**Phosphoinositide species in neural-specific (Sox1-Cre) Mboat7 knockout mouse cortex at embryonic day 12.5**

To test whether the effects of losing the arachidonoyl-transferring enzyme Mboat7 (LPLAT11) arise within the nervous system itself, a floxed Mboat7 allele was deleted with Sox1-Cre. Sox1-Cre is active in the neuroepithelium before embryonic day 8.5. Cortices of homozygous floxed Sox1-Cre embryos were compared with heterozygous floxed Sox1-Cre littermates at embryonic day 12.5. PI4P (listed as PIP) and PI(4,5)P2 (listed as PIP2) species were measured by supercritical fluid chromatography with tandem mass spectrometry.

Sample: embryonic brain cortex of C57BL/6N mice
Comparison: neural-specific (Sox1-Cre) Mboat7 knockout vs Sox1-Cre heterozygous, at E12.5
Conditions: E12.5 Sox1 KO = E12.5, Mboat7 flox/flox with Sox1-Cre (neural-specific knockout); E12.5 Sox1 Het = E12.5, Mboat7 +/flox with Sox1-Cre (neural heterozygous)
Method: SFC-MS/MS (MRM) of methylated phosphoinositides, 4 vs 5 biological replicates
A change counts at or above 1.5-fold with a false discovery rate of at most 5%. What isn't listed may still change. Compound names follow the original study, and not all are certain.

Of 35 compounds compared, 23 were higher and 6 lower in “E12.5 Sox1 KO” than in “E12.5 Sox1 Het”.

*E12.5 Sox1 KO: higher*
Compound	Factor	q
PIP 34:2	7.1x	3e-08
PIP 34:1	6.3x	2e-08
PIP 40:7	5.8x	9e-08
PIP2 32:1	5.8x	2e-08
PIP2 34:2	5.1x	2e-08
PIP2 40:7	4.8x	2e-08
PIP 34:0	4.7x	9e-07
PIP2 34:1	4.5x	3e-08
PIP 36:1	4.5x	3e-08
PIP 40:6	4.2x	6e-08
PIP 36:2	3.7x	6e-08
PIP2 34:0	3.6x	5e-08
PIP 40:4	3.3x	9e-07
PIP2 40:6	3.2x	5e-07
PIP 38:6	3.2x	4e-06
PIP2 36:1	2.9x	4e-07
PIP 40:3	2.8x	1e-06
PIP2 36:2	2.8x	4e-07
PIP 40:5	2.8x	3e-07
PIP2 38:6	2.6x	2e-05
PIP2 40:3	2.6x	8e-07
PIP2 40:4	2.5x	1e-06
PIP2 40:5	2.3x	1e-06

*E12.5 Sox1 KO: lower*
Metabolite	Factor	q
PIP2 38:4	2.1x	5e-06
PIP2 38:5	2.1x	4e-06
PIP2 38:3	1.9x	2e-05
PIP 38:3	1.8x	5e-05
PIP 38:5	1.7x	0.0001
PIP 38:4	1.7x	0.0002

The neural-specific knockout reproduces the global knockout's acyl chain pattern. Species with 34:0 to 36:2 chains and 38:6 to 40:7 chains rise, while the arachidonoyl 38:3, 38:4 and 38:5 forms of both PI4P and PI(4,5)P2 fall. This supports a cell-autonomous origin rather than an effect of altered lipid metabolism elsewhere in the body.